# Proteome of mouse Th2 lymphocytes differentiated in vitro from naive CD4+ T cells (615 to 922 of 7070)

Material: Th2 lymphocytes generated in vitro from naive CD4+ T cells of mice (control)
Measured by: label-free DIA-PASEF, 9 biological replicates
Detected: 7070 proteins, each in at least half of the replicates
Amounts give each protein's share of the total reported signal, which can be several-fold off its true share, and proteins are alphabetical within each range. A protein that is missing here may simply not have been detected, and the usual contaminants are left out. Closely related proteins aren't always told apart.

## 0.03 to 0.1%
Abcf1 (ATP-binding cassette sub-family F member 1); Acaca (Acetyl-CoA carboxylase 1); Acat1 (Acetyl-CoA acetyltransferase, mitochondrial); Adk (Adenosine kinase); Aip (AH receptor-interacting protein); Akr1a1 (Aldo-keto reductase family 1 member A1); Aldh9a1 (4-trimethylaminobutyraldehyde dehydrogenase); Aldoc (Fructose-bisphosphate aldolase C); Ap2m1 (AP-2 complex subunit mu).
Atad3a (ATPase family AAA domain-containing protein 3A); Atp2b4 (Plasma membrane calcium-transporting ATPase 4); Atxn2l (Ataxin-2-like protein); Bax (Apoptosis regulator BAX); Bclaf1 (Bcl-2-associated transcription factor 1); Bub3 (Mitotic checkpoint protein BUB3); Bzw1 (eIF5-mimic protein 2); Cab39 (Calcium-binding protein 39); Cacybp (Calcyclin-binding protein).
Capza2 (F-actin-capping protein subunit alpha-2); Casp3 (Caspase-3); Casp8 (Caspase-8); Cbx3 (Chromobox protein homolog 3); Ccdc71 (Coiled-coil domain-containing protein 71); Cct6b (Chaperonin containing Tcp1, subunit 6b (zeta)); Copg1 (Coatomer subunit gamma-1); Coro1c (Coronin-1C); Cpne3 (Copine-3).
Csk (Tyrosine-protein kinase CSK); Dctn1 (Dynactin subunit 1); Ddx1 (ATP-dependent RNA helicase DDX1); Ddx19b (RNA helicase); Ddx6 (Probable ATP-dependent RNA helicase DDX6); Dkc1 (H/ACA ribonucleoprotein complex subunit DKC1); Dpp3 (Dipeptidyl peptidase 3); Ecpas (Proteasome adapter and scaffold protein ECM29); Eif2a (Eukaryotic translation initiation factor 2A).
Eif2s2 (Eukaryotic translation initiation factor 2 subunit 2); Eif3g (Eukaryotic translation initiation factor 3 subunit G); Eif6 (Eukaryotic translation initiation factor 6); Erap1 (Endoplasmic reticulum aminopeptidase 1); Erh (Enhancer of rudimentary homolog); Etf1 (Eukaryotic peptide chain release factor subunit 1); FAM120A (Constitutive coactivator of PPAR-gamma-like protein 1); Fen1 (Flap endonuclease 1); Fnbp1 (Formin-binding protein 1).
G3bp2 (Ras GTPase-activating protein-binding protein 2); Gatad2b (Transcriptional repressor p66-beta); Glipr2 (Golgi-associated plant pathogenesis-related protein 1); Gnai1 (Guanine nucleotide-binding protein G(i) subunit alpha-1); Gnb1 (Guanine nucleotide-binding protein G(I)/G(S)/G(T) subunit beta-1); Gnb2 (Guanine nucleotide-binding protein G(I)/G(S)/G(T) subunit beta-2); Gzmc (Granzyme C); H1-0 (Histone H1.0); H2-Q7 (H-2 class I histocompatibility antigen, Q7 alpha chain).
H2-Q8 (H-2 class I histocompatibility antigen, Q8 alpha chain); Hadh (Hydroxyacyl-coenzyme A dehydrogenase, mitochondrial); Hars1 (Histidine--tRNA ligase, cytoplasmic); Hdgfl2 (Hepatoma-derived growth factor-related protein 2); Hnrnpul2 (Heterogeneous nuclear ribonucleoprotein U-like protein 2); Hsd17b4 (Peroxisomal multifunctional enzyme type 2); Ikzf1 (DNA-binding protein Ikaros); Il2ra (Interleukin-2 receptor subunit alpha); Kifc1 (Kinesin-like protein KIFC1).
Kifc5b (Kinesin-like protein); Kpna2 (Importin subunit alpha-1); Lap3 (Cytosol aminopeptidase); Larp1 (La-related protein 1); Lcp2 (Lymphocyte cytosolic protein 2); Ldhb (L-lactate dehydrogenase B chain); Lgals3 (Galectin-3); Lpxn (Leupaxin); Manf (Mesencephalic astrocyte-derived neurotrophic factor).
Map2k1 (Dual specificity mitogen-activated protein kinase kinase 1); Mbnl1 (Muscleblind like splicing factor 1); Mdh1 (Malate dehydrogenase, cytoplasmic); Mlec (Malectin); Msh2 (DNA mismatch repair protein Msh2); Nap1l1 (Nucleosome assembly protein 1-like 1); Ndrg1 (Protein NDRG1); Nmt1 (Glycylpeptide N-tetradecanoyltransferase 1); Nolc1 (Nucleolar and coiled-body phosphoprotein 1).
Npepps (Puromycin-sensitive aminopeptidase); Nup155 (Nuclear pore complex protein Nup155); Nup85 (Nuclear pore complex protein Nup85); Oat (Ornithine aminotransferase, mitochondrial); Pabpc6 (Polyadenylate-binding protein); Pdcd11 (Protein RRP5 homolog); Pitrm1 (Presequence protease, mitochondrial); Pnn (Pinin); Pold1 (DNA polymerase delta catalytic subunit).
Ppib (Peptidyl-prolyl cis-trans isomerase B); Ppid (Peptidyl-prolyl cis-trans isomerase D); Ppil1 (Peptidyl-prolyl cis-trans isomerase-like 1); Prdx1 (Peroxiredoxin-1); Prmt1 (Protein arginine N-methyltransferase 1); Prpf19 (Pre-mRNA-processing factor 19); Prpf6 (Pre-mRNA-processing factor 6); Psma7 (Proteasome subunit alpha type-7); Psmd13 (26S proteasome non-ATPase regulatory subunit 13).
Pspc1 (Paraspeckle component 1); Rac1 (Ras-related C3 botulinum toxin substrate 1); Rac2 (Ras-related C3 botulinum toxin substrate 2); Ranbp1 (Ran-specific GTPase-activating protein); Rap1gds1 (Rap1 GTPase-GDP dissociation stimulator 1); Rasal3 (RAS protein activator like-3); Rbbp4 (Histone-binding protein RBBP4); Rbm25 (RNA-binding protein 25); Rcc1 (Regulator of chromosome condensation).
Rpl23 (Large ribosomal subunit protein uL14); Rpl27a (Large ribosomal subunit protein uL15); Rpl37a (Large ribosomal subunit protein eL43); Rps27l (Small ribosomal subunit protein eS27-like); Sacm1l (Phosphatidylinositol-3-phosphatase SAC1); Sash3 (SAM and SH3 domain-containing protein 3); Sdhb (Succinate dehydrogenase [ubiquinone] iron-sulfur subunit, mitochondrial); Septin11 (Septin-11); Sf3a3 (Splicing factor 3A subunit 3).
Shmt1 (Serine hydroxymethyltransferase, cytosolic); Smarca4 (Transcription activator BRG1); Snrpa1 (U2 small nuclear ribonucleoprotein A'); Sod2 (Superoxide dismutase [Mn], mitochondrial); Sting1 (Stimulator of interferon genes protein); Stk4 (Serine/threonine-protein kinase 4); Stmn1 (Stathmin); Stt3a (Dolichyl-diphosphooligosaccharide--protein glycosyltransferase subunit STT3A); Tagln3 (Transgelin-3).
Tes (Testin); Tfrc (Transferrin receptor protein 1); Tmed10 (Transmembrane emp24 domain-containing protein 10); Tomm34 (Mitochondrial import receptor subunit TOM34); Txnl1 (Thioredoxin-like protein 1); Txnrd1 (Thioredoxin reductase 1, cytoplasmic); U2surp (U2 snRNP-associated SURP motif-containing protein); Uba2 (SUMO-activating enzyme subunit 2); Ube2v1 (Ubiquitin-conjugating enzyme E2 variant 1).
Uggt1 (UDP-glucose:glycoprotein glucosyltransferase 1); Uhrf1 (E3 ubiquitin-protein ligase UHRF1); Umps (Uridine 5'-monophosphate synthase); Usp7 (Ubiquitin carboxyl-terminal hydrolase 7); Vav1 (Proto-oncogene vav); Vdac1 (Non-selective voltage-gated ion channel VDAC1); Wars1 (Tryptophan--tRNA ligase, cytoplasmic).

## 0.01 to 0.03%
Abce1 (ATP-binding cassette sub-family E member 1); Abcf2 (ATP-binding cassette sub-family F member 2); Acap1 (Arf-GAP with coiled-coil, ANK repeat and PH domain-containing protein 1); Acat2 (Acetyl-CoA acetyltransferase, cytosolic); Acsl4 (Long-chain-fatty-acid--CoA ligase 4); Afg3l2 (Mitochondrial inner membrane m-AAA protease component AFG3L2); Ago2 (Protein argonaute-2); Akr1b10 (Aldo-keto reductase family 1, member B10 (aldose reductase)); Ampd2 (AMP deaminase 2); Ap1b1 (AP-1 complex subunit beta-1); Ap2a1 (AP-2 complex subunit alpha-1); Arf1 (ADP-ribosylation factor 1); Arf2 (ADP-ribosylation factor 2); Arf5 (ADP-ribosylation factor 5); Arhgap1 (Rho GTPase-activating protein 1); Arl6ip5 (PRA1 family protein 3); Atp2a3 (Sarcoplasmic/endoplasmic reticulum calcium ATPase 3); Atp2b1 (Plasma membrane calcium-transporting ATPase 1); Atp4a (Potassium-transporting ATPase alpha chain 1); Atp5pd (ATP synthase peripheral stalk subunit d, mitochondrial); Atp5po (ATP synthase peripheral stalk subunit OSCP, mitochondrial).
B2m (Beta-2-microglobulin); Bin2 (Bridging integrator 2); Birc6 (Dual E2 ubiquitin-conjugating enzyme/E3 ubiquitin-protein ligase BIRC6); Bop1 (Ribosome biogenesis protein BOP1); Bsg (Basigin); Capns1 (Calpain small subunit 1); Cat (Catalase); Cbx5 (Chromobox protein homolog 5); Ccar1 (Cell division cycle and apoptosis regulator protein 1); Cdc37 (Hsp90 co-chaperone Cdc37); Cdk1 (Cyclin-dependent kinase 1); Clint1 (Clathrin interactor 1); Clip1 (CAP-Gly domain-containing linker protein 1); Cmpk1 (UMP-CMP kinase); Cnp (2',3'-cyclic-nucleotide 3'-phosphodiesterase); Cops4 (COP9 signalosome complex subunit 4); Coro1b (Coronin-1B); Cul1 (Cullin-1); Cul4b (Cullin-4B); Cycs (Cytochrome c, somatic); Cyrib (CYFIP-related Rac1 interactor B).
Dazap1 (DAZ-associated protein 1); Ddost (Dolichyl-diphosphooligosaccharide--protein glycosyltransferase 48 kDa subunit); Dek (Protein DEK); Dld (Dihydrolipoyl dehydrogenase, mitochondrial); Dnajc2 (DnaJ homolog subfamily C member 2); Dnpep (Aspartyl aminopeptidase); Dock10 (Dedicator of cytokinesis protein 10); Eif3d (Eukaryotic translation initiation factor 3 subunit D); Eif4b (Eukaryotic translation initiation factor 4B); Eif4h (Eukaryotic translation initiation factor 4H); Eif5 (Eukaryotic translation initiation factor 5); Elmo1 (Engulfment and cell motility protein 1); Eloc (Elongin-C); Etfa (Electron transfer flavoprotein subunit alpha, mitochondrial); Fam107b (Protein FAM107B); Fh (Fumarate hydratase, mitochondrial); Fkbp5 (Peptidyl-prolyl cis-trans isomerase FKBP5); Flii (Protein flightless-1 homolog); Fth1 (Ferritin heavy chain); Gemin5 (Gem-associated protein 5); Gfpt1 (Glutamine--fructose-6-phosphate aminotransferase [isomerizing] 1).
Git2 (ARF GTPase-activating protein GIT2); Glod4 (Glyoxalase domain-containing protein 4); Gm20431 (Plasmanylethanolamine desaturase); Grhpr (Glyoxylate reductase/hydroxypyruvate reductase); Grk2 (Beta-adrenergic receptor kinase 1); Gtf2i (General transcription factor II-I); Hnrnpul1 (Heterogeneous nuclear ribonucleoprotein U-like protein 1); Hprt1 (Hypoxanthine-guanine phosphoribosyltransferase); Hspa14 (Heat shock 70 kDa protein 14); Idh2 (Isocitrate dehydrogenase [NADP], mitochondrial); Irf4 (Interferon regulatory factor 4); Itpr1 (Inositol 1,4,5-trisphosphate-gated calcium channel ITPR1); Kif5b (Kinesin-1 heavy chain); Limd2 (LIM domain-containing protein 2); Lman2 (Vesicular integral-membrane protein VIP36); Lmna (Prelamin-A/C); Lrrc47 (Leucine-rich repeat-containing protein 47); Lsm14a (Protein LSM14 homolog A); Lsp1 (Lymphocyte-specific protein 1); Magoh (Protein mago nashi homolog); Mapk3 (Mitogen-activated protein kinase 3).
Mdn1 (Midasin); Me2 (NAD-dependent malic enzyme, mitochondrial); Mical1 ([F-actin]-monooxygenase MICAL1); Mri1 (Methylthioribose-1-phosphate isomerase); Myh14 (Myosin-9); Naa50 (N-alpha-acetyltransferase 50); Nampt (Nicotinamide phosphoribosyltransferase); Nat10 (RNA cytidine acetyltransferase); Nbeal2 (Neurobeachin-like protein 2); Ndufa9 (NADH dehydrogenase [ubiquinone] 1 alpha subcomplex subunit 9, mitochondrial); Ndufs1 (NADH-ubiquinone oxidoreductase 75 kDa subunit, mitochondrial); Nsdhl (Sterol-4-alpha-carboxylate 3-dehydrogenase, decarboxylating); Nsfl1c (NSFL1 cofactor p47); Nt5c (5'(3')-deoxyribonucleotidase, cytosolic type); Nudt21 (Cleavage and polyadenylation specificity factor subunit 5); Nup153 (Nuclear pore complex protein Nup153); Nup214 (Nuclear pore complex protein Nup214); Pak2 (Serine/threonine-protein kinase PAK 2); Pcx (Pyruvate carboxylase, mitochondrial); Pdha1 (Pyruvate dehydrogenase E1 component subunit alpha, somatic form, mitochondrial); Pebp1 (Phosphatidylethanolamine-binding protein 1).
Pitpna (Phosphatidylinositol transfer protein alpha isoform); Pitpnb (Phosphatidylinositol transfer protein beta isoform); Plaa (Phospholipase A-2-activating protein); Polr2b (DNA-directed RNA polymerase II subunit RPB2); Ppat (Amidophosphoribosyltransferase); Ppp1r12a (Protein phosphatase 1 regulatory subunit 12A); Prdx4 (Peroxiredoxin-4); Prdx5 (Peroxiredoxin-5, mitochondrial); Prrc2a (Protein PRRC2A); Psmb2 (Proteasome subunit beta type-2); Psmc5 (26S proteasome regulatory subunit 8); Ptpn1 (Tyrosine-protein phosphatase non-receptor type 1); Puf60 (Poly(U)-binding-splicing factor PUF60); Purb (Transcriptional regulator protein Pur-beta); Rad23b (UV excision repair protein RAD23 homolog B); Rad50 (RAD50 double strand break repair protein); Rangap1 (Ran GTPase-activating protein 1); Rdh11 (Retinol dehydrogenase 11); Ripk3 (Receptor-interacting serine/threonine-protein kinase 3); Rpl30 (Large ribosomal subunit protein eL30); Rps6ka1 (non-specific serine/threonine protein kinase).
Rrm2 (Ribonucleoside-diphosphate reductase subunit M2); RTRAF (RNA transcription, translation and transport factor protein); Sec24c (Sec24 related gene family, member C (S. cerevisiae)); Sec61a1 (Protein transport protein Sec61 subunit alpha isoform 1); Sf1 (Splicing factor 1); Sin3a (Paired amphipathic helix protein Sin3a); Sltm (SAFB-like transcription modulator); Smarcc2 (SWI/SNF complex subunit SMARCC2); Smarcd2 (SWI/SNF-related matrix-associated actin-dependent regulator of chromatin subfamily D member 2); Snrpf (Small nuclear ribonucleoprotein F); Snu13 (NHP2-like protein 1); Snx1 (Sorting nexin-2); Snx2 (Sorting nexin-2); Srp54 (Signal recognition particle subunit SRP54); Srp68 (Signal recognition particle subunit SRP68); Srsf4 (Serine/arginine-rich splicing factor 4); Srsf6 (Serine/arginine-rich splicing factor 6); Stk10 (Serine/threonine-protein kinase 10); Strap (Serine-threonine kinase receptor-associated protein); Sumo2 (Small ubiquitin-related modifier 2); Tap1 (Antigen peptide transporter 1).
Tbcd (Tubulin-specific chaperone D); Tcerg1 (Transcription elongation regulator 1); Thop1 (Thimet oligopeptidase); Tmod3 (Tropomodulin-3); Trap1 (Heat shock protein 75 kDa, mitochondrial); Txndc5 (Thioredoxin domain-containing protein 5); Ube2v2 (Ubiquitin-conjugating enzyme E2 variant 2); Uso1 (General vesicular transport factor p115); Usp14 (Ubiquitin carboxyl-terminal hydrolase 14); Usp5 (Ubiquitin carboxyl-terminal hydrolase 5); Utp20 (Small subunit processome component 20 homolog); Vdac2 (Non-selective voltage-gated ion channel VDAC2); Vrk1 (Serine/threonine-protein kinase VRK1); Was (Actin nucleation-promoting factor WAS); Wdr43 (WD repeat-containing protein 43); Wnk1 (Serine/threonine-protein kinase WNK1); Xab2 (Pre-mRNA-splicing factor SYF1); Ybx2 (Y-box-binding protein 3); Znf207 (BUB3-interacting and GLEBS motif-containing protein ZNF207).